== Esco1 (N-acetyltransferase ESCO1), Mus musculus ==

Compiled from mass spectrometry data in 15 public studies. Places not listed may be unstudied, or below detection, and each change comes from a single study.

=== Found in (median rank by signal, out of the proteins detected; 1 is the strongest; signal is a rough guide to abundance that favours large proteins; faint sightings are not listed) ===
activated CD4+ T cells  #2600 of 4800 (1 study)
gonadal white adipocytes  #3800 of 7600 (1 study)
Th2 cells  #3800 of 7200 (1 study)
naive CD4+ T cells  #3100 of 4500 (1 study)
splenic red pulp macrophages  #4000 of 6400 (1 study)
CD4+ T cells  #4300 of 7100 (2 studies, 3900 to 4700)
B cells  #4600 of 7500 (1 study)
lymph node T cells  #4500 of 7000 (1 study)

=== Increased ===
Foxn1 overexpression vs GFP control, both in normoxia — cultured mouse keratinocytes co-cultured with dermal fibroblasts — 4.8-fold
Foxn1 overexpression vs GFP control, both in hypoxia — cultured mouse keratinocytes co-cultured with dermal fibroblasts — 4.5-fold

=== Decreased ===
anti-IgM (40 h) vs naive — B cells purified from lymph nodes of adult C57BL/6 mice — 1.9-fold (n=3)
anti-IgM + anti-CD40 (40 h) vs naive — B cells purified from lymph nodes of adult C57BL/6 mice — 1.7-fold (n=3)
anti-IgM + anti-CD40 + IL-4 (40 h) vs naive — B cells purified from lymph nodes of adult C57BL/6 mice — 1.8-fold (n=3)
anti-IgM + IL-4 (40 h) vs naive — B cells purified from lymph nodes of adult C57BL/6 mice — 1.7-fold (n=3)
CD3/CD28 stimulation for 48 h vs not stimulated, Foxk1 knockout — CD8+ T cells from wild-type mice — 1.5-fold (n=4)
zygotene vs leptotene spermatocytes — sorted male germ cells from mouse testis — quantified only in Leptotene (n=3)

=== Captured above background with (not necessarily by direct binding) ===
H3K9me3-targeted ProtA-Turbo vs IgG-targeted control, in Suv39h wild-type cells — streptavidin pull-downs after antibody-targeted ProtA-Turbo biotinylation in mouse embryonic stem cells — 2.9-fold (n=2)
H3K9me3-targeted ProtA-Turbo vs IgG-targeted control, in Suv39h1/2 double knockout cells — streptavidin pull-downs after antibody-targeted ProtA-Turbo biotinylation in mouse embryonic stem cells — 2.3-fold (n=3)

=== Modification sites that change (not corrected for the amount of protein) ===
S202 phosphorylation (Q69Z69): HBSS starvation (1 h) vs fed DMEM, in ULK1-re-expressing cells — ULK1/ULK2 double knockout mouse embryonic fibroblasts — 2.4-fold lower (n=5)
S33 phosphorylation (Q69Z69): quizartinib (24 h) vs untreated — mouse Ba/F3 cells expressing FLT3-ITD with the insertion in the juxtamembrane domain — 1.7-fold lower (n=4)